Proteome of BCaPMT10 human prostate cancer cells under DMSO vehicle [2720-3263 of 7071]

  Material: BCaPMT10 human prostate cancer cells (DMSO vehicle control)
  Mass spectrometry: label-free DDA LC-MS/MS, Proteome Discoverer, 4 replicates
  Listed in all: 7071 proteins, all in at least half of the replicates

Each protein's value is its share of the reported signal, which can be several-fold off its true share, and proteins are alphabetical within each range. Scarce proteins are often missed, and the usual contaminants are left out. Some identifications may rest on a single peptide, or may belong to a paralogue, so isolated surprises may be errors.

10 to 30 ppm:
  AAR2 Protein AAR2 homolog
  ABCA9 ATP-binding cassette sub-family A member 9
  ABHD12 Lysophosphatidylserine lipase ABHD12
  ACAD10 Acyl-CoA dehydrogenase family member 10
  ACO1 Cytoplasmic aconitate hydratase
  ACSF2 Medium-chain acyl-CoA ligase ACSF2, mitochondrial
  ACTL9 Actin-like protein 9
  ADARB2 Double-stranded RNA-specific editase B2
  ADGRE5 Adhesion G protein-coupled receptor E5
  ADM Pro-adrenomedullin
  ADSL Adenylosuccinate lyase
  AGA N(4)-(beta-N-acetylglucosaminyl)-L-asparaginase
  AGFG1 Arf-GAP domain and FG repeat-containing protein 1
  AGL Glycogen debranching enzyme
  AGMAT Guanidino acid hydrolase, mitochondrial
  AIFM2 Ferroptosis suppressor protein 1
  AK1 Adenylate kinase isoenzyme 1
  AKR1C4 Aldo-keto reductase family 1 member C4
  ALDH1A2 Retinal dehydrogenase 2
  ALDH8A1 2-aminomuconic semialdehyde dehydrogenase
  ALDOC Fructose-bisphosphate aldolase C
  ALG6 Dolichyl pyrophosphate Man9GlcNAc2 alpha-1,3-glucosyltransferase
  ALS2 Alsin
  AMIGO2 Amphoterin-induced protein 2
  ANAPC7 Anaphase-promoting complex subunit 7
  ANKRD35 Ankyrin repeat domain-containing protein 35
  ANKRD50 Ankyrin repeat domain-containing protein 50
  ANLN Anillin
  ANXA13 Annexin A13
  AP2S1 AP-2 complex subunit sigma
  APOBEC3B DNA dC->dU-editing enzyme APOBEC-3B
  APOBEC3D DNA dC->dU-editing enzyme APOBEC-3D
  APOOL MICOS complex subunit MIC27
  ARFGEF1 Brefeldin A-inhibited guanine nucleotide-exchange protein 1
  ARFIP2 Arfaptin-2
  ARHGEF11 Rho guanine nucleotide exchange factor 11
  ARPC5L Actin-related protein 2/3 complex subunit 5-like protein
  ASAH1 Acid ceramidase
  ASTN2 Astrotactin-2
  ATE1 Arginyl-tRNA--protein transferase 1
  ATG2A Autophagy-related protein 2 homolog A
  ATP10B Phospholipid-transporting ATPase VB
  ATP2B3 Plasma membrane calcium-transporting ATPase 3
  ATP5MC1 ATP synthase F(0) complex subunit C1, mitochondrial
  ATP5MJ ATP synthase F(0) complex subunit j, mitochondrial
  ATP6V1B1 V-type proton ATPase subunit B, kidney isoform
  ATRN Attractin
  ATXN2 Ataxin-2
  AXIN1 Axin-1
  B4GALT4 Beta-1,4-galactosyltransferase 4
  BAG3 BAG family molecular chaperone regulator 3
  BAIAP2L1 BAR/IMD domain-containing adapter protein 2-like 1
  BARGIN Bargin
  BAX Apoptosis regulator BAX
  BCAM Basal cell adhesion molecule
  BCKDHA 2-oxoisovalerate dehydrogenase subunit alpha, mitochondrial
  BCL2L1 Bcl-2-like protein 1
  BET1L BET1-like protein
  BLVRB Flavin reductase (NADPH)
  BPHL Serine hydrolase BPHL
  BPNT1 3'(2'),5'-bisphosphate nucleotidase 1
  BSN Protein bassoon
  C2 Complement C2
  CALCOCO2 Calcium-binding and coiled-coil domain-containing protein 2
  CAMSAP2 Calmodulin-regulated spectrin-associated protein 2
  CAND2 Cullin-associated NEDD8-dissociated protein 2
  CANT1 Soluble calcium-activated nucleotidase 1
  CAPNS2 Calpain small subunit 2
  CASP5 Caspase-5
  CCDC120 Coiled-coil domain-containing protein 120
  CCDC148 Coiled-coil domain-containing protein 148
  CCDC154 Coiled-coil domain-containing protein 154
  CCDC18 Coiled-coil domain-containing protein 18
  CCDC6 Coiled-coil domain-containing protein 6
  CD2BP2 CD2 antigen cytoplasmic tail-binding protein 2
  CD55 Complement decay-accelerating factor
  CD99 CD99 antigen
  CDC27 Cell division cycle protein 27 homolog
  CDC42BPB Serine/threonine-protein kinase MRCK beta
  CDK4 Cyclin-dependent kinase 4
  CDO1 Cysteine dioxygenase type 1
  CENPV Centromere protein V
  CEP250 Centrosome-associated protein CEP250
  CFAP210 Cilia- and flagella- associated protein 210
  CFAP54 Cilia- and flagella-associated protein 54
  CFH Complement factor H
  CGN Cingulin
  CHAMP1 Chromosome alignment-maintaining phosphoprotein 1
  CHCHD2P9 Putative coiled-coil-helix-coiled-coil-helix domain-containing protein CHCHD2P9, mitochondrial
  CHD5 Chromodomain-helicase-DNA-binding protein 5
  CHMP1A Charged multivesicular body protein 1a
  CHMP2A Charged multivesicular body protein 2a
  CIRBP Cold-inducible RNA-binding protein
  CLEC16A Protein CLEC16A
  CLSTN3 Calsyntenin-3
  CNPY3 Protein canopy homolog 3
  COA6 Cytochrome c oxidase assembly factor 6 homolog
  COIL Coilin
  COL11A1 Collagen alpha-1(XI) chain
  COL7A1 Collagen alpha-1(VII) chain
  COPS5 COP9 signalosome complex subunit 5
  CPD Carboxypeptidase D
  CPNE1 Copine-1
  CPNE7 Copine-7
  CRK Adapter molecule crk
  CRYBG1 Beta/gamma crystallin domain-containing protein 1
  CSNK1A1L Casein kinase I isoform alpha-like
  CSRP1 Cysteine and glycine-rich protein 1
  CSRP2 Cysteine and glycine-rich protein 2
  CST3 Cystatin-C
  CTBP1 C-terminal-binding protein 1
  CTDSPL2 CTD small phosphatase-like protein 2
  CTHRC1 Collagen triple helix repeat-containing protein 1
  CTPS1 CTP synthase 1
  DAG1 Dystroglycan 1
  DBI Acyl-CoA-binding protein
  DCBLD2 Discoidin, CUB and LCCL domain-containing protein 2
  DCHS1 Protocadherin-16
  DCTN3 Dynactin subunit 3
  DDT D-dopachrome decarboxylase
  DERPC Decreased expression in renal and prostate cancer protein
  DHFR Dihydrofolate reductase
  DHRS4L1 Putative dehydrogenase/reductase SDR family member 4-like 1
  DIDO1 Death-inducer obliterator 1
  DIPK1C Divergent protein kinase domain 1C
  DIPK2A Divergent protein kinase domain 2A
  DIRC1 Disrupted in renal carcinoma protein 1
  DISC1 Disrupted in schizophrenia 1 protein
  DLGAP5 Disks large-associated protein 5
  DNAH10 Dynein axonemal heavy chain 10
  DNAJC11 DnaJ homolog subfamily C member 11
  DNAJC17 DnaJ homolog subfamily C member 17
  DNAJC8 DnaJ homolog subfamily C member 8
  DNASE2 Deoxyribonuclease-2-alpha
  DPYD Dihydropyrimidine dehydrogenase [NADP(+)]
  DTYMK Thymidylate kinase
  DYNC1LI1 Cytoplasmic dynein 1 light intermediate chain 1
  DYNC2H1 Cytoplasmic dynein 2 heavy chain 1
  EIF1 Eukaryotic translation initiation factor 1
  EIF4G3 Eukaryotic translation initiation factor 4 gamma 3
  EMC4 ER membrane protein complex subunit 4
  ENSA Alpha-endosulfine
  EPB41L1 Band 4.1-like protein 1
  EPDR1 Mammalian ependymin-related protein 1
  EPHA3 Ephrin type-A receptor 3
  EPHA6 Ephrin type-A receptor 6
  EPHB2 Ephrin type-B receptor 2
  EPHB6 Ephrin type-B receptor 6
  EPS15 Epidermal growth factor receptor substrate 15
  ERBIN Erbin
  EVC2 Limbin
  EXD2 Exonuclease 3'-5' domain-containing protein 2
  FABP5P3 Putative fatty acid-binding protein 5-like protein 3
  FAM50A Protein FAM50A
  FANCM Fanconi anemia group M protein
  FBF1 Fas-binding factor 1
  FBXL13 F-box and leucine-rich repeat protein 13
  FCGR1BP Putative high affinity immunoglobulin gamma Fc receptor IB
  FECH Ferrochelatase, mitochondrial
  FKBP5 Peptidyl-prolyl cis-trans isomerase FKBP5
  FKBP8 Peptidyl-prolyl cis-trans isomerase FKBP8
  FN3KRP Ketosamine-3-kinase
  FNDC3B Fibronectin type III domain-containing protein 3B
  FOSL1 Fos-related antigen 1
  FSTL1 Follistatin-related protein 1
  FXN Frataxin, mitochondrial
  FXYD3 FXYD domain-containing ion transport regulator 3
  GALC Galactocerebrosidase
  GALE UDP-glucose 4-epimerase
  GALNT1 Polypeptide N-acetylgalactosaminyltransferase 1
  GALNT4 Polypeptide N-acetylgalactosaminyltransferase 4
  GAS2L2 GAS2-like protein 2
  GATAD2B Transcriptional repressor p66-beta
  GCC1 GRIP and coiled-coil domain-containing protein 1
  GCDH Glutaryl-CoA dehydrogenase, mitochondrial
  GFM2 Ribosome-releasing factor 2, mitochondrial
  GIT1 ARF GTPase-activating protein GIT1
  GLOD4 Glyoxalase domain-containing protein 4
  GLYATL2 Glycine N-acyltransferase-like protein 2
  GMPPB Mannose-1-phosphate guanylyltransferase catalytic subunit beta
  GNL2 Nucleolar GTP-binding protein 2
  GNPDA1 Glucosamine-6-phosphate deaminase 1
  GOLM1 Golgi membrane protein 1
  GON7 EKC/KEOPS complex subunit GON7
  GPD1 Glycerol-3-phosphate dehydrogenase [NAD(+)], cytoplasmic
  GPHN Gephyrin
  GPKOW G-patch domain and KOW motifs-containing protein
  GPR158 Metabotropic glycine receptor
  GPR39 G-protein coupled receptor 39
  GPRIN1 G protein-regulated inducer of neurite outgrowth 1
  GPSM1 G-protein-signaling modulator 1
  GPX7 Glutathione peroxidase 7
  GRB2 Growth factor receptor-bound protein 2
  GRK2 Beta-adrenergic receptor kinase 1
  GRPEL2 GrpE protein homolog 2, mitochondrial
  GSDME Gasdermin-E
  GSK3B Glycogen synthase kinase-3 beta
  GTF2F1 General transcription factor IIF subunit 1
  GTF3C3 General transcription factor 3C polypeptide 3
  H1-1 Histone H1.1
  HAX1 HCLS1-associated protein X-1
  HDAC11 Histone deacetylase 11
  HEPHL1 Ferroxidase HEPHL1
  HEXIM1 Protein HEXIM1
  HGS Hepatocyte growth factor-regulated tyrosine kinase substrate
  HLA-B HLA class I histocompatibility antigen, B alpha chain
  HMGN4 High mobility group nucleosome-binding domain-containing protein 4
  HNRNPLL Heterogeneous nuclear ribonucleoprotein L-like
  HOOK1 Protein Hook homolog 1
  HPCA Neuron-specific calcium-binding protein hippocalcin
  HS2ST1 Heparan sulfate 2-O-sulfotransferase 1
  HSPA13 Heat shock 70 kDa protein 13
  HSPBP1 Hsp70-binding protein 1
  HTATIP2 Protein HTATIP2
  HTT Huntingtin
  IFI30 Gamma-interferon-inducible lysosomal thiol reductase
  IGFBP4 Insulin-like growth factor-binding protein 4
  IL22RA1 Interleukin-22 receptor subunit alpha-1
  IL6ST Interleukin-6 receptor subunit beta
  INTS13 Integrator complex subunit 13
  INTS3 Integrator complex subunit 3
  INTS7 Integrator complex subunit 7
  IQGAP2 Ras GTPase-activating-like protein IQGAP2
  IRGC Interferon-inducible GTPase 5
  ISCU Iron-sulfur cluster assembly enzyme ISCU
  ITPA Inosine triphosphate pyrophosphatase
  ITPRID2 Protein ITPRID2
  JAG1 Protein jagged-1
  KANK4 KN motif and ankyrin repeat domain-containing protein 4
  KATNB1 Katanin p80 WD40 repeat-containing subunit B1
  KDELR1 ER lumen protein-retaining receptor 1
  KDM4A Lysine-specific demethylase 4A
  KGD4 Alpha-ketoglutarate dehydrogenase component 4
  KIF11 Kinesin-like protein KIF11
  KIF1B Kinesin-like protein KIF1B
  KIF3B Kinesin-like protein KIF3B
  KIF4B Chromosome-associated kinesin KIF4B
  KIF5A Kinesin heavy chain isoform 5A
  KLC2 Kinesin light chain 2
  KLK13 Kallikrein-13
  LAMTOR3 Ragulator complex protein LAMTOR3
  LLPH Protein LLP homolog
  LMBR1 Limb region 1 protein homolog
  LMF2 Lipase maturation factor 2
  LOXL2 Lysyl oxidase homolog 2
  LRP5 Low-density lipoprotein receptor-related protein 5
  LRP8 Low-density lipoprotein receptor-related protein 8
  LRRC1 Leucine-rich repeat-containing protein 1
  MAFK Transcription factor MafK
  MAGED2 Melanoma-associated antigen D2
  MAIP1 m-AAA protease-interacting protein 1, mitochondrial
  MAP1B Microtubule-associated protein 1B
  MAP1LC3A Microtubule-associated protein 1 light chain 3 alpha
  MAP2K1 Dual specificity mitogen-activated protein kinase kinase 1
  MAPKAPK5 MAP kinase-activated protein kinase 5
  MAT2B Methionine adenosyltransferase 2 subunit beta
  MCTS1 Malignant T-cell-amplified sequence 1
  MDN1 Midasin
  MEMO1 Protein MEMO1
  MEN1 Menin
  METTL14 N(6)-adenosine-methyltransferase non-catalytic subunit METTL14
  METTL17 Ribosome assembly protein METTL17, mitochondrial
  MIA2 Melanoma inhibitory activity protein 2
  MICU1 Calcium uptake protein 1, mitochondrial
  MKRN2OS MKRN2 opposite strand protein
  MLH1 DNA mismatch repair protein Mlh1
  MLX Max-like protein X
  MMAB Corrinoid adenosyltransferase MMAB
  MOB1A MOB kinase activator 1A
  MON1A Vacuolar fusion protein MON1 homolog A
  MORC3 MORC family CW-type zinc finger protein 3
  MRPL21 Large ribosomal subunit protein bL21m
  MRPL28 Large ribosomal subunit protein bL28m
  MRPL32 Large ribosomal subunit protein bL32m
  MRPL54 Large ribosomal subunit protein mL54
  MRPL57 Large ribosomal subunit protein mL63
  MRPS10 Small ribosomal subunit protein uS10m
  MRPS15 Small ribosomal subunit protein uS15m
  MRPS18A Large ribosomal subunit protein mL66
  MRPS24 Small ribosomal subunit protein uS3m
  MT-ND4 NADH-ubiquinone oxidoreductase chain 4
  MT1H Metallothionein-1H
  MTERF3 Transcription termination factor 3, mitochondrial
  MTMR6 Phosphatidylinositol-3,5-bisphosphate 3-phosphatase MTMR6
  MTR Methionine synthase
  MTUS1 Microtubule-associated tumor suppressor 1
  MVP Major vault protein
  MXRA5 Matrix-remodeling-associated protein 5
  MYL3 Myosin light chain 3
  MYO1E Unconventional myosin-Ie
  NAE1 NEDD8-activating enzyme E1 regulatory subunit
  NAT2 Arylamine N-acetyltransferase 2
  NCAPH Condensin complex subunit 2
  NCBP3 Nuclear cap-binding protein subunit 3
  NDUFA12 NADH dehydrogenase [ubiquinone] 1 alpha subcomplex subunit 12
  NDUFAF7 Protein arginine methyltransferase NDUFAF7, mitochondrial
  NDUFB1 NADH dehydrogenase [ubiquinone] 1 beta subcomplex subunit 1
  NDUFB3 NADH dehydrogenase [ubiquinone] 1 beta subcomplex subunit 3
  NDUFB4 NADH dehydrogenase [ubiquinone] 1 beta subcomplex subunit 4
  NDUFB8 NADH dehydrogenase [ubiquinone] 1 beta subcomplex subunit 8, mitochondrial
  NDUFS4 NADH dehydrogenase [ubiquinone] iron-sulfur protein 4, mitochondrial
  NDUFS6 NADH dehydrogenase [ubiquinone] iron-sulfur protein 6, mitochondrial
  NEB Nebulin
  NELFE Negative elongation factor E
  NFKBIL1 NF-kappa-B inhibitor-like protein 1
  NIPAL4 Magnesium transporter NIPA4
  NME3 Nucleoside diphosphate kinase 3
  NOL9 Polynucleotide 5'-hydroxyl-kinase NOL9
  NOP10 H/ACA ribonucleoprotein complex subunit 3
  NRBP1 Nuclear receptor-binding protein
  NRG1 Pro-neuregulin-1, membrane-bound isoform
  NT5C2 Cytosolic purine 5'-nucleotidase
  NUCKS1 Nuclear ubiquitous casein and cyclin-dependent kinase substrate 1
  NUTF2 Nuclear transport factor 2
  ODR4 Protein odr-4 homolog
  OGA Protein O-GlcNAcase
  OGT UDP-N-acetylglucosamine--peptide N-acetylglucosaminyltransferase 110 kDa subunit
  OR1E3 Olfactory receptor 1E3
  OR6N2 Olfactory receptor 6N2
  ORC3 Origin recognition complex subunit 3
  OS9 Protein OS-9
  OSBPL3 Oxysterol-binding protein-related protein 3
  OSTC Oligosaccharyltransferase complex subunit OSTC
  OXCT2 Succinyl-CoA:3-ketoacid coenzyme A transferase 2, mitochondrial
  P3H3 Prolyl 3-hydroxylase 3
  PACSIN2 Protein kinase C and casein kinase substrate in neurons protein 2
  PACSIN3 Protein kinase C and casein kinase substrate in neurons protein 3
  PAPOLA Poly(A) polymerase alpha
  PAPSS1 Bifunctional 3'-phosphoadenosine 5'-phosphosulfate synthase 1
  PARD6G Partitioning defective 6 homolog gamma
  PARP4 Protein mono-ADP-ribosyltransferase PARP4
  PBXIP1 Pre-B-cell leukemia transcription factor-interacting protein 1
  PCBP4 Poly(rC)-binding protein 4
  PCDHB12 Protocadherin beta-12
  PCID2 PCI domain-containing protein 2
  PCYT1B Choline-phosphate cytidylyltransferase B
  PDLIM7 PDZ and LIM domain protein 7
  PDXK Pyridoxal kinase
  PEX3 Peroxisomal biogenesis factor 3
  PFDN2 Prefoldin subunit 2
  PFDN6 Prefoldin subunit 6
  PFKM ATP-dependent 6-phosphofructokinase, muscle type
  PGLS 6-phosphogluconolactonase
  PGP Glycerol-3-phosphate phosphatase
  PHLDB2 Pleckstrin homology-like domain family B member 2
  PI4KA Phosphatidylinositol 4-kinase alpha
  PIGU GPI-anchor transamidase component PIGU
  PIKFYVE 1-phosphatidylinositol 3-phosphate 5-kinase
  PIP4K2C Phosphatidylinositol 5-phosphate 4-kinase type-2 gamma
  PKN2 Serine/threonine-protein kinase N2
  PKP4 Plakophilin-4
  PLA2G15 Lysosomal phospholipase A and acyltransferase
  PLAT Tissue-type plasminogen activator
  PLCB3 1-phosphatidylinositol 4,5-bisphosphate phosphodiesterase beta-3
  PMM1 Phosphomannomutase 1
  PNKP Bifunctional polynucleotide phosphatase/kinase
  PNO1 RNA-binding protein PNO1
  PNPLA8 Calcium-independent phospholipase A2-gamma
  POGZ Pogo transposable element with ZNF domain
  POLD3 DNA polymerase delta subunit 3
  POLR1B DNA-directed RNA polymerase I subunit RPA2
  POLR2L DNA-directed RNA polymerases I, II, and III subunit RPABC5
  POP1 Ribonucleases P/MRP protein subunit POP1
  PPARG Peroxisome proliferator-activated receptor gamma
  PPAT Amidophosphoribosyltransferase
  PPIC Peptidyl-prolyl cis-trans isomerase C
  PPIE Peptidyl-prolyl cis-trans isomerase E
  PPIL4 Peptidyl-prolyl cis-trans isomerase-like 4
  PPP1CC Serine/threonine-protein phosphatase PP1-gamma catalytic subunit
  PPP1R10 Serine/threonine-protein phosphatase 1 regulatory subunit 10
  PPP1R8 Nuclear inhibitor of protein phosphatase 1
  PPP2R2A Serine/threonine-protein phosphatase 2A 55 kDa regulatory subunit B alpha isoform
  PPTC7 Protein phosphatase PTC7 homolog
  PRAF2 PRA1 family protein 2
  PRAP1 Proline-rich acidic protein 1
  PRKCD Protein kinase C delta type
  PRKCI Protein kinase C iota type
  PRNP Major prion protein
  PRP4K Serine/threonine-protein kinase PRP4 homolog
  PRR12 Proline-rich protein 12
  PRRC1 Protein PRRC1
  PSMB9 Proteasome subunit beta type-9
  PSME3IP1 PSME3-interacting protein
  PTGES Prostaglandin E synthase
  PTGR1 Prostaglandin reductase 1
  PTK2 Focal adhesion kinase 1
  PTPN12 Tyrosine-protein phosphatase non-receptor type 12
  PTPRF Receptor-type tyrosine-protein phosphatase F
  PUM1 Pumilio homolog 1
  Q56UQ5 TPT1-like protein
  QKI KH domain-containing RNA-binding protein QKI
  QRICH1 Transcriptional regulator QRICH1
  RAB11FIP1 Rab11 family-interacting protein 1
  RAB22A Ras-related protein Rab-22A
  RAB27A Ras-related protein Rab-27A
  RAB3D Ras-related protein Rab-3D
  RAI1 Retinoic acid-induced protein 1
  RAPGEF1 Rap guanine nucleotide exchange factor 1
  RASGRF2 Ras-specific guanine nucleotide-releasing factor 2
  RBM23 Probable RNA-binding protein 23
  RBMX2 RNA-binding motif protein, X-linked 2
  REXO2 Oligoribonuclease, mitochondrial
  RHEB GTP-binding protein Rheb
  RHOB Rho-related GTP-binding protein RhoB
  RHOC Rho-related GTP-binding protein RhoC
  RIDA 2-iminobutanoate/2-iminopropanoate deaminase
  RING1 E3 ubiquitin-protein ligase RING1
  RMDN1 Regulator of microtubule dynamics protein 1
  RNASET2 Ribonuclease T2
  RNF207 RING finger protein 207
  RPA2 Replication protein A 32 kDa subunit
  RPL36AL Ribosomal protein eL42-like
  RRAS Ras-related protein R-Ras
  RSU1 Ras suppressor protein 1
  RYR1 Ryanodine receptor 1
  SAR1B Small COPII coat GTPase SAR1B
  SARS2 Serine--tRNA ligase, mitochondrial
  SCART1 Scavenger receptor cysteine-rich domain-containing protein SCART1
  SDAD1 Protein SDA1 homolog
  SDC4 Syndecan-4
  SDCCAG8 Serologically defined colon cancer antigen 8
  SDHD Succinate dehydrogenase [ubiquinone] cytochrome b small subunit, mitochondrial
  SEC23B Protein transport protein Sec23B
  SELENOI Ethanolaminephosphotransferase 1
  SEMA3C Semaphorin-3C
  SEMA4B Semaphorin-4B
  SEMA4D Semaphorin-4D
  SENP7 Sentrin-specific protease 7
  SEPTIN10 Septin-10
  SEPTIN14 Septin-14
  SETD3 Actin-histidine N-methyltransferase
  SGTA Small glutamine-rich tetratricopeptide repeat-containing protein alpha
  SH3BP1 SH3 domain-binding protein 1
  SH3GL1 Endophilin-A2
  SHTN1 Shootin-1
  SLC12A2 Solute carrier family 12 member 2
  SLC12A5 Solute carrier family 12 member 5
  SLC33A1 Acetyl-coenzyme A transporter 1
  SLC39A7 Zinc transporter SLC39A7
  SLC4A1AP Kanadaptin
  SLC9A1 Sodium/hydrogen exchanger 1
  SMAD5 Mothers against decapentaplegic homolog 5
  SMAP Small acidic protein
  SMN1 Survival motor neuron protein
  SMPD4 Sphingomyelin phosphodiesterase 4
  SNX20 Sorting nexin-20
  SNX6 Sorting nexin-6
  SPAG5 Sperm-associated antigen 5
  SPATC1L Speriolin-like protein
  SPATS2L SPATS2-like protein
  SPC25 Kinetochore protein Spc25
  SPG21 Maspardin
  SPRYD4 SPRY domain-containing protein 4
  SPTBN2 Spectrin beta chain, non-erythrocytic 2
  SRBD1 S1 RNA-binding domain-containing protein 1
  SREK1 Splicing regulatory glutamine/lysine-rich protein 1
  SRFBP1 Serum response factor-binding protein 1
  SRM Spermidine synthase
  SRPK1 SRSF protein kinase 1
  SRXN1 Sulfiredoxin-1
  STUB1 E3 ubiquitin-protein ligase CHIP
  STX8 Syntaxin-8
  SUN2 SUN domain-containing protein 2
  SYCP1 Synaptonemal complex protein 1
  SYNJ1 Synaptojanin-1
  TAF1B TATA box-binding protein-associated factor RNA polymerase I subunit B
  TBC1D2 TBC1 domain family member 2A
  TBC1D8B TBC1 domain family member 8B
  TBCB Tubulin-folding cofactor B
  TBL1X F-box-like/WD repeat-containing protein TBL1X
  TBL1Y F-box-like/WD repeat-containing protein TBL1Y
  TCEA2 Transcription elongation factor A protein 2
  TERF2 Telomeric repeat-binding factor 2
  TFR2 Transferrin receptor protein 2
  TGFB1 Transforming growth factor beta-1 proprotein
  THBS2 Thrombospondin-2
  THOC5 THO complex subunit 5
  TIMM21 Mitochondrial import inner membrane translocase subunit Tim21
  TIMMDC1 Complex I assembly factor TIMMDC1, mitochondrial
  TINAGL1 Tubulointerstitial nephritis antigen-like
  TMA16 Translation machinery-associated protein 16
  TMEM40 Transmembrane protein 40
  TMEM41B Transmembrane protein 41B
  TMOD2 Tropomodulin-2
  TMTC3 Protein O-mannosyl-transferase TMTC3
  TMUB1 Transmembrane and ubiquitin-like domain-containing protein 1
  TNK2 Activated CDC42 kinase 1
  TOX4 TOX high mobility group box family member 4
  TP63 Tumor protein 63
  TRANK1 TPR and ankyrin repeat-containing protein 1
  TRAPPC3 Trafficking protein particle complex subunit 3
  TRAPPC4 Trafficking protein particle complex subunit 4
  TRMT1L tRNA (guanine(27)-N(2))-dimethyltransferase
  TSHZ3 Teashirt homolog 3
  TSPAN1 Tetraspanin-1
  TSPAN3 Tetraspanin-3
  TSPAN6 Tetraspanin-6
  TSPY26P Putative testis-specific Y-encoded-like protein 3
  TSPYL1 Testis-specific Y-encoded-like protein 1
  TTBK2 Tau-tubulin kinase 2
  TTLL12 Tubulin--tyrosine ligase-like protein 12
  TXN2 Thioredoxin, mitochondrial
  UBE2L5 Ubiquitin-conjugating enzyme E2 L5
  UBE2Z Ubiquitin-conjugating enzyme E2 Z
  UBE3A Ubiquitin-protein ligase E3A
  UBL5 Ubiquitin-like protein 5
  UBLCP1 Ubiquitin-like domain-containing CTD phosphatase 1
  UBQLN1 Ubiquilin-1
  UBXN7 UBX domain-containing protein 7
  UCHL3 Ubiquitin carboxyl-terminal hydrolase isozyme L3
  UFD1 Ubiquitin recognition factor in ER-associated degradation protein 1
  UGT1A7 UDP-glucuronosyltransferase 1A7
  UNC45A Protein unc-45 homolog A
  UNG Uracil-DNA glycosylase
  USP47 Ubiquitin carboxyl-terminal hydrolase 47
  UTRN Utrophin
  VEGFC Vascular endothelial growth factor C
  VIM Vimentin
  VMA21 Vacuolar ATPase assembly integral membrane protein VMA21
  VPS29 Vacuolar protein sorting-associated protein 29
  VPS45 Vacuolar protein sorting-associated protein 45
  VTA1 Vacuolar protein sorting-associated protein VTA1 homolog
  WFS1 Wolframin
  WWC1 Protein KIBRA
  WWC2 Protein WWC2
  XPNPEP1 Xaa-Pro aminopeptidase 1
  XPO5 Exportin-5
  XPO6 Exportin-6
  XPO7 Exportin-7
  YBX3 Y-box-binding protein 3
  YDJC Carbohydrate deacetylase
  YES1 Tyrosine-protein kinase Yes
  YIPF4 Protein YIPF4
  YIPF5 Protein YIPF5
  YIPF6 Protein YIPF6
  YKT6 Synaptobrevin homolog YKT6
  YY2 Transcription factor YY2
  ZMYM4 Zinc finger MYM-type protein 4
  ZMYND11 Zinc finger MYND domain-containing protein 11
  ZNF280C Zinc finger protein 280C
  ZNF600 Zinc finger protein 600
  ZNF808 Zinc finger protein 808
  ZPR1 Zinc finger protein ZPR1
  ZWINT Outer kinetochore KNL1 complex subunit ZWINT